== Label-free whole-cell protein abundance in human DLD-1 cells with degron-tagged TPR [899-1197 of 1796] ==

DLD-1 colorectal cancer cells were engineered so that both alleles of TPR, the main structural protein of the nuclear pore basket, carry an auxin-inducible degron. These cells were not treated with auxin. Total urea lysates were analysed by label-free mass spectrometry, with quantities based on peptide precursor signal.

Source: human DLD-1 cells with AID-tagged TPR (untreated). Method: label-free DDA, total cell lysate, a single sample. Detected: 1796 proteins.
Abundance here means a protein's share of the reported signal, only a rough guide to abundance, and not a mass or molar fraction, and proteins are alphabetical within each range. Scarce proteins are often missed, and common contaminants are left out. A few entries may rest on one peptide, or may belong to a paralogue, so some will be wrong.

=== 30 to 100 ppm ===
Gene	Name
AAAS	Aladin
AAK1	AP2-associated protein kinase 1
ABCF2	ATP-binding cassette sub-family F member 2
ABI1	Abl interactor 1
ACOT13	Acyl-coenzyme A thioesterase 13
ACOX1	Peroxisomal acyl-coenzyme A oxidase 1
ACTBL2	Beta-actin-like protein 2
ADNP	Activity-dependent neuroprotector homeobox protein
ANAPC7	Anaphase-promoting complex subunit 7
ANK3	Ankyrin-3
AP3M1	AP-3 complex subunit mu-1
APP	Amyloid-beta precursor protein
AQR	RNA helicase aquarius
ARF6	ADP-ribosylation factor 6
ARHGAP32	Rho GTPase-activating protein 32
ARHGAP35	Rho GTPase-activating protein 35
ARHGEF7	Rho guanine nucleotide exchange factor 7
ARPC1A	Actin-related protein 2/3 complex subunit 1A
ARRB1	Beta-arrestin-1
ASF1A	Histone chaperone ASF1A
ATAD3A	ATPase family AAA domain-containing protein 3A
ATAD3B	ATPase family AAA domain-containing protein 3B
BACC1	BPTF-associated chromatin complex component 1
BAIAP2	BAR/IMD domain-containing adapter protein 2
BCAS2	Pre-mRNA-splicing factor SPF27
BRIX1	Ribosome biogenesis protein BRX1 homolog
BUD31	Protein BUD31 homolog
BYSL	Bystin
CAMK2D	Calcium/calmodulin-dependent protein kinase type II subunit delta
CASK	Peripheral plasma membrane protein CASK
CBFB	Core-binding factor subunit beta
CD2BP2	CD2 antigen cytoplasmic tail-binding protein 2
CDC5L	Cell division cycle 5-like protein
CDCP1	CUB domain-containing protein 1
CDKN2AIP	CDKN2A-interacting protein
CEBPZ	CCAAT/enhancer-binding protein zeta
CLIP1	CAP-Gly domain-containing linker protein 1
CLTB	Clathrin light chain B
CMAS	N-acylneuraminate cytidylyltransferase
CPSF1	Cleavage and polyadenylation specificity factor subunit 1
CPSF3	Cleavage and polyadenylation specificity factor subunit 3
CPSF7	Cleavage and polyadenylation specificity factor subunit 7
CPVL	Probable serine carboxypeptidase CPVL
CRAT	Carnitine O-acetyltransferase
CRYZL1	Quinone oxidoreductase-like protein 1
CSNK2A1	Casein kinase II subunit alpha
CSTF1	Cleavage stimulation factor subunit 1
CSTF3	Cleavage stimulation factor subunit 3
CUL1	Cullin-1
CUL4A	Cullin-4A
CUL4B	Cullin-4B
DAG1	Dystroglycan 1
DDX23	Probable ATP-dependent RNA helicase DDX23
DDX27	Probable ATP-dependent RNA helicase DDX27
DDX47	Probable ATP-dependent RNA helicase DDX47
DHX36	ATP-dependent DNA/RNA helicase DHX36
DLG1	Disks large homolog 1
DNAJC2	DnaJ homolog subfamily C member 2
DNTTIP2	Deoxynucleotidyltransferase terminal-interacting protein 2
DPF2	Zinc finger protein ubi-d4
DPYSL3	Dihydropyrimidinase-related protein 3
EBNA1BP2	Probable rRNA-processing protein EBP2
EDC3	Enhancer of mRNA-decapping protein 3
EEF1A1	Elongation factor 1-alpha 1
EHD4	EH domain-containing protein 4
EHHADH	Peroxisomal bifunctional enzyme
EIF5A	Eukaryotic translation initiation factor 5A-1
EML4	Echinoderm microtubule-associated protein-like 4
ENDOD1	Endonuclease domain-containing 1 protein
EPB41L1	Band 4.1-like protein 1
ERLIN1	Erlin-1
ERLIN2	Erlin-2
EWSR1	RNA-binding protein EWS
EXOSC2	Exosome complex component RRP4
FAM120A	Constitutive coactivator of PPAR-gamma-like protein 1
FAM83H	Protein FAM83H
FAM98A	Protein FAM98A
FKBP15	FK506-binding protein 15
FLOT1	Flotillin-1
FTH1	Ferritin heavy chain
FTSJ3	pre-rRNA 2'-O-ribose RNA methyltransferase FTSJ3
FXR1	RNA-binding protein FXR1
GAR1	H/ACA ribonucleoprotein complex subunit 1
GATD1	Glutamine amidotransferase-like class 1 domain-containing protein 1
GIGYF2	GRB10-interacting GYF protein 2
GMPR2	GMP reductase 2
GNAI2	Guanine nucleotide-binding protein G(i) subunit alpha-2
GNL1	Guanine nucleotide-binding protein-like 1
GPRC5A	Retinoic acid-induced protein 3
GRN	Progranulin
GTF2F1	General transcription factor IIF subunit 1
GTF2F2	General transcription factor IIF subunit 2
GTF2I	General transcription factor II-I
GTF3C4	General transcription factor 3C polypeptide 4
GTF3C5	General transcription factor 3C polypeptide 5
GTPBP4	GTP-binding protein 4
H1-0	Histone H1.0
HACD3	Very-long-chain (3R)-3-hydroxyacyl-CoA dehydratase 3
HBS1L	HBS1-like protein
HEATR1	HEAT repeat-containing protein 1
HP1BP3	Heterochromatin protein 1-binding protein 3
IGF2BP3	Insulin-like growth factor 2 mRNA-binding protein 3
IGF2R	Cation-independent mannose-6-phosphate receptor
IK	Protein Red
IMPDH1	Inosine-5'-monophosphate dehydrogenase 1
KDM1A	Lysine-specific histone demethylase 1A
KDM3B	Lysine-specific demethylase 3B
LAMB1	Laminin subunit beta-1
LARP1	La-related protein 1
LAS1L	Ribosomal biogenesis protein LAS1L
LEMD3	Inner nuclear membrane protein Man1
LGALS8	Galectin-8
LIG3	DNA ligase 3
LIMS1	LIM and senescent cell antigen-like-containing domain protein 1
LPP	Lipoma-preferred partner
LSG1	Large subunit GTPase 1 homolog
LSM12	Protein LSM12
LSR	Lipolysis-stimulated lipoprotein receptor
LUC7L	Putative RNA-binding protein Luc7-like 1
LUC7L3	Luc7-like protein 3
MAK16	Protein MAK16 homolog
MOV10	Helicase MOV-10
MRE11	Double-strand break repair protein MRE11
MRPS9	Small ribosomal subunit protein uS9m
MSH2	DNA mismatch repair protein Msh2
MTDH	Protein LYRIC
MYBBP1A	Myb-binding protein 1A
NAT10	RNA cytidine acetyltransferase
NCAPG	Condensin complex subunit 3
NCKAP1	Nck-associated protein 1
NCOA5	Nuclear receptor coactivator 5
NFKB1	Nuclear factor NF-kappa-B p105 subunit
NHP2	H/ACA ribonucleoprotein complex subunit 2
NIP7	60S ribosome subunit biogenesis protein NIP7 homolog
NLE1	Notchless protein homolog 1
NMD3	60S ribosomal export protein NMD3
NOC4L	Nucleolar complex protein 4 homolog
NOL11	Nucleolar protein 11
NOL6	Nucleolar protein 6
NOP10	H/ACA ribonucleoprotein complex subunit 3
NT5E	5'-nucleotidase
NUCKS1	Nuclear ubiquitous casein and cyclin-dependent kinase substrate 1
NUFIP2	FMR1-interacting protein NUFIP2
NUMA1	Nuclear mitotic apparatus protein 1
NUP133	Nuclear pore complex protein Nup133
NUP160	Nuclear pore complex protein Nup160
NUP214	Nuclear pore complex protein Nup214
NUP37	Nucleoporin Nup37
NUP62	Nuclear pore glycoprotein p62
OCLN	Occludin
P4HA1	Prolyl 4-hydroxylase subunit alpha-1
PAWR	PRKC apoptosis WT1 regulator protein
PDS5A	Sister chromatid cohesion protein PDS5 homolog A
PELP1	Proline-, glutamic acid- and leucine-rich protein 1
PES1	Pescadillo homolog
PHF5A	PHD finger-like domain-containing protein 5A
PICALM	Phosphatidylinositol-binding clathrin assembly protein
PIH1D1	PIH1 domain-containing protein 1
PLOD1	Procollagen-lysine,2-oxoglutarate 5-dioxygenase 1
PLOD3	Multifunctional procollagen lysine hydroxylase and glycosyltransferase LH3
PLRG1	Pleiotropic regulator 1
PNKP	Bifunctional polynucleotide phosphatase/kinase
POLD1	DNA polymerase delta catalytic subunit
POLE3	DNA polymerase epsilon subunit 3
POLR1A	DNA-directed RNA polymerase I subunit RPA1
POLR2C	DNA-directed RNA polymerase II subunit RPB3
POLR2E	DNA-directed RNA polymerases I, II, and III subunit RPABC1
POLR2G	DNA-directed RNA polymerase II subunit RPB7
POLR2H	DNA-directed RNA polymerases I, II, and III subunit RPABC3
PPFIBP1	Liprin-beta-1
PPHLN1	Periphilin-1
PPIG	Peptidyl-prolyl cis-trans isomerase G
PPIL1	Peptidyl-prolyl cis-trans isomerase-like 1
PPIL4	Peptidyl-prolyl cis-trans isomerase-like 4
PPP1R12A	Protein phosphatase 1 regulatory subunit 12A
PPP1R21	Protein phosphatase 1 regulatory subunit 21
PPP1R8	Nuclear inhibitor of protein phosphatase 1
PPP2CA	Serine/threonine-protein phosphatase 2A catalytic subunit alpha isoform
PPP4R2	Serine/threonine-protein phosphatase 4 regulatory subunit 2
PPWD1	Peptidylprolyl isomerase domain and WD repeat-containing protein 1
PRKACA	cAMP-dependent protein kinase catalytic subunit alpha
PRPF31	U4/U6 small nuclear ribonucleoprotein Prp31
PRPF38A	Pre-mRNA-splicing factor 38A
PWP1	Periodic tryptophan protein 1 homolog
PWP2	Periodic tryptophan protein 2 homolog
PYM1	Partner of Y14 and mago
RAB11FIP1	Rab11 family-interacting protein 1
RAB1B	Ras-related protein Rab-1B
RAB35	Ras-related protein Rab-35
RAC1	Ras-related C3 botulinum toxin substrate 1
RAD21	Double-strand-break repair protein rad21 homolog
RAD23B	UV excision repair protein RAD23 homolog B
RBM10	RNA-binding protein 10
RBM17	Splicing factor 45
RBM27	RNA-binding protein 27
RBM4	RNA-binding protein 4
RBM47	RNA-binding protein 47
REPS1	RalBP1-associated Eps domain-containing protein 1
RFC5	Replication factor C subunit 5
RIOX2	Ribosomal oxygenase 2
RPAP3	RNA polymerase II-associated protein 3
RRP12	RRP12-like protein
RRP15	RRP15-like protein
RRP1B	Ribosomal RNA processing protein 1 homolog B
RRP9	U3 small nucleolar RNA-interacting protein 2
RRS1	Ribosome biogenesis regulatory protein homolog
RSU1	Ras suppressor protein 1
RTF1	RNA polymerase-associated protein RTF1 homolog
SAFB2	Scaffold attachment factor B2
SAMM50	Sorting and assembly machinery component 50 homolog
SARG	Specifically androgen-regulated gene protein
SCCPDH	Saccharopine dehydrogenase-like oxidoreductase
SDCBP	Syntenin-1
SEC13	Protein SEC13 homolog
SEC62	Translocation protein SEC62
SEPHS1	Selenide, water dikinase 1
SEPTIN10	Septin-10
SEPTIN8	Septin-8
SF3B4	Splicing factor 3B subunit 4
SF3B6	Splicing factor 3B subunit 6
SHROOM3	Protein Shroom3
SKIC8	Superkiller complex protein 8
SMARCC2	SWI/SNF complex subunit SMARCC2
SMARCE1	SWI/SNF-related matrix-associated actin-dependent regulator of chromatin subfamily E member 1
SNRNP70	U1 small nuclear ribonucleoprotein 70 kDa
SNRPA	U1 small nuclear ribonucleoprotein A
SNTB1	Beta-1-syntrophin
SNX3	Sorting nexin-3
SNX9	Sorting nexin-9
SPAG9	C-Jun-amino-terminal kinase-interacting protein 4
SRRM1	Serine/arginine repetitive matrix protein 1
SRSF4	Serine/arginine-rich splicing factor 4
ST13	Hsc70-interacting protein
STAG2	Cohesin subunit SA-2
SUMO1	Small ubiquitin-related modifier 1
SUMO3	Small ubiquitin-related modifier 3
SUN2	SUN domain-containing protein 2
SUPT4H1	Transcription elongation factor SPT4
SYMPK	Symplekin
SYTL2	Synaptotagmin-like protein 2
TAPBP	Tapasin
TCEA1	Transcription elongation factor A protein 1
TCERG1	Transcription elongation regulator 1
THOC3	THO complex subunit 3
THOC6	THO complex subunit 6
TIAL1	Nucleolysin TIAR
TIMM13	Mitochondrial import inner membrane translocase subunit Tim13
TNKS1BP1	182 kDa tankyrase-1-binding protein
TNS3	Tensin-3
TNS4	Tensin-4
TOM1L2	TOM1-like protein 2
TOP2B	DNA topoisomerase 2-beta
TP53BP1	TP53-binding protein 1
TPR	Nucleoprotein TPR
TRMT1L	tRNA (guanine(27)-N(2))-dimethyltransferase
TRMT61A	tRNA (adenine(58)-N(1))-methyltransferase catalytic subunit TRMT61A
TSG101	Tumor susceptibility gene 101 protein
TSR1	Pre-rRNA-processing protein TSR1 homolog
TXLNA	Alpha-taxilin
UBL5	Ubiquitin-like protein 5
UFD1	Ubiquitin recognition factor in ER-associated degradation protein 1
USP39	Ubiquitin carboxyl-terminal hydrolase 39
UTP4	U3 small nucleolar RNA-associated protein 4 homolog
UTP6	U3 small nucleolar RNA-associated protein 6 homolog
UTRN	Utrophin
WBP11	WW domain-binding protein 11
WDHD1	WD repeat and HMG-box DNA-binding protein 1
WDR18	WD repeat-containing protein 18
WDR26	WD repeat-containing protein 26
WDR3	WD repeat-containing protein 3
WDR36	WD repeat-containing protein 36
WDR43	WD repeat-containing protein 43
WDR75	WD repeat-containing protein 75
WDR82	WD repeat-containing protein 82
WTAP	Pre-mRNA-splicing regulator WTAP
XAB2	Pre-mRNA-splicing factor SYF1
XPNPEP3	Xaa-Pro aminopeptidase 3
XRCC1	DNA repair protein XRCC1
YES1	Tyrosine-protein kinase Yes
YTHDC1	YTH domain-containing protein 1
YTHDF2	YTH domain-containing family protein 2
ZC3H14	Zinc finger CCCH domain-containing protein 14
ZC3H15	Zinc finger CCCH domain-containing protein 15
ZCCHC8	Zinc finger CCHC domain-containing protein 8
ZNF207	BUB3-interacting and GLEBS motif-containing protein ZNF207
ZRANB2	Zinc finger Ran-binding domain-containing protein 2

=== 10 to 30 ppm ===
Gene	Protein name
CDC42BPB	Serine/threonine-protein kinase MRCK beta
CIZ1	Cip1-interacting zinc finger protein
CYFIP1	Cytoplasmic FMR1-interacting protein 1
DDX56	Probable ATP-dependent RNA helicase DDX56
MAL2	Protein MAL2
NOC3L	Nucleolar complex protein 3 homolog
NOL9	Polynucleotide 5'-hydroxyl-kinase NOL9
NXF1	Nuclear RNA export factor 1
PIN4	Peptidyl-prolyl cis-trans isomerase NIMA-interacting 4
RPP30	Ribonuclease P protein subunit p30
SEC24A	Protein transport protein Sec24A
TMA16	Translation machinery-associated protein 16
ZC3H11A	Zinc finger CCCH domain-containing protein 11A